# Escherichia coli Z-ring associated protein G (zapG) [P0ADW3]

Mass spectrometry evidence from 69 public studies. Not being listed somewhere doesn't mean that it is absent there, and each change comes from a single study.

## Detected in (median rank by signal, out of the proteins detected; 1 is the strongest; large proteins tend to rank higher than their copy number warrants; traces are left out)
• cultured cells (Escherichia coli with Piromyces finnis): #210 of 1600 (1 study)
• bdelloplasts (Escherichia coli with Bdellovibrio bacteriovorus): #170 of 670 (1 study)
• biofilm: #310 of 2100 (2 studies)
• cultured cells: #370 of 1700 (55 studies, middle half 280 to 560)
• cultured cells (Escherichia coli with Escherichia phage hildybeyeler): #460 of 2400 (1 study)
• adhered cells: #420 of 1000 (1 study)
• cultured cells (Escherichia coli with Escherichia virus T7): #690 of 2700 (1 study)
• cultured cells (Escherichia coli with Eggerthella lenta): #550 of 1300 (1 study)
• SNU-C5 cells (Homo sapiens with Escherichia coli): #4600 of 9100 (1 study)

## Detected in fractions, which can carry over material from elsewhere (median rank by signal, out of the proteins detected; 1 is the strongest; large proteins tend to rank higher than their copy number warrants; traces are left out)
• cultured cells, membranes: #82 of 1600 (2 studies, 49 to 110)
• cultured cells, membrane vesicles, gradient fraction 6: #99 of 2000 (1 study)
• cultured cells, Tris/SDS-soluble fraction: #59 of 650 (1 study)
• cultured cells, membrane vesicles, gradient fraction 5: #100 of 2000 (1 study)
• cultured cells, membrane vesicles, gradient fraction 4: #140 of 2000 (1 study)
• cultured cells, Tris/Triton X-100-soluble fraction: #97 of 820 (1 study)
• cultured cells, 50S ribosomal particles: #110 of 860 (1 study)
• cultured cells, membrane vesicles, gradient fraction 7: #160 of 2000 (1 study)
• cultured cells, insoluble fraction: #170 of 2000 (2 studies, 120 to 210)
• cultured cells, inclusion bodies: #160 of 1100 (1 study)
• cultured cells, membrane vesicles, gradient fraction 3: #190 of 1600 (1 study)
• cultured cells, membrane vesicles, gradient fraction 8: #320 of 2000 (1 study)
• cultured cells, 40S particles: #240 of 1000 (1 study)
• cultured cells, protein aggregates: #660 of 2400 (1 study)

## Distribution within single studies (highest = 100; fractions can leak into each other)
• fractions of cultured cells: Tris/SDS-soluble fraction 100, Tris/Triton X-100-soluble fraction 71

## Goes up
• Escherichia coli W3110 Δrha cells carrying a rhamnose-inducible expression vector, grown in LB | periplasmic hGH production (DsbA signal peptide) vs empty vector | 1.6-fold (n=3)
• Escherichia coli W3110 Δrha cells carrying a rhamnose-inducible expression vector, grown in LB | periplasmic hGH production (OmpA signal peptide) vs empty vector | 1.6-fold (n=3)
• Escherichia coli K-12 cells growing in LB | 90 min outgrowth vs stationary phase (0 min) | 1.8-fold (n=2)
• Escherichia coli K-12 cultures grown in LB | carbon starvation (4 h in M9 salts without carbon) vs exponential growth in LB | 2.8-fold (n=2)
• Escherichia coli K-12 MG1655 cells grown in Gutnick minimal medium and nitrogen-starved for 24 h | sdsR deletion vs wild type | 1.3-fold (n=3)
• Escherichia coli ATCC 25922 grown to early stationary phase in Mueller-Hinton broth | nitroxoline-resistant mutant M10 vs wild type | 1.8-fold (n=4)
• human SNU-C5 colorectal cancer cells | EPEC-0 infection (2 h) vs uninfected | 5.1-fold (n=2)
• human SNU-C5 colorectal cancer cells | EPEC-1 infection (2 h) vs uninfected | 23-fold (n=2)
• human SNU-C5 colorectal cancer cells | EPEC-2 infection (2 h) vs uninfected | 18-fold (n=2)
• human SNU-C5 colorectal cancer cells | EPEC-1 TirAA infection (2 h) vs uninfected | 27-fold (n=2)

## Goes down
• Escherichia coli cells | pta mutant vs wild type | quantified only in wild type (n=3)
• 20S particles from sucrose gradients of Escherichia coli K-12 cells vs 30S ribosomal particles from sucrose gradients of Escherichia coli K-12 cells | 20S particles vs 30S particles, both in rneΔMTS strain | 13-fold (n=3)
• Escherichia coli K-12 MG1655 cultures | 5x rnpA49 amplification vs rnpA49 parent, both at 40 C | 2-fold (n=2)
• Escherichia coli cells grown in M9 minimal medium | glucose plus casamino acids vs glucose only, strain LY177 | 1.6-fold (n=3)

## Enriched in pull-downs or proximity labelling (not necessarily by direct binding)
• anti-FLAG pull-downs of peptidisc-reconstituted membrane proteome from Escherichia coli K-12 cells | PpiD-SPA pull-down vs control pull-down | 7.3-fold (n=6)
• anti-FLAG pull-downs of peptidisc-reconstituted membrane proteome from Escherichia coli K-12 cells | SecY-SPA pull-down vs control pull-down | 11-fold (n=3)
• pull-downs from Escherichia coli MG1655 lysate with immobilized DXPS-ABP 1 adducts | DXPS-ABP 1 adduct pull-down vs biotin control | 6.9-fold (n=3, technical repeats)

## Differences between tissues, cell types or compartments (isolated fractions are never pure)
• Escherichia coli K-12 MG1655 cells grown in LB to early stationary phase | Tris/Triton X-100-soluble fraction vs Tris-soluble fraction | quantified only in Triton-soluble (n=3)
• Escherichia coli K-12 MG1655 cells grown in LB to early stationary phase | Tris/SDS-soluble fraction vs Tris-soluble fraction | quantified only in SDS-soluble (n=3)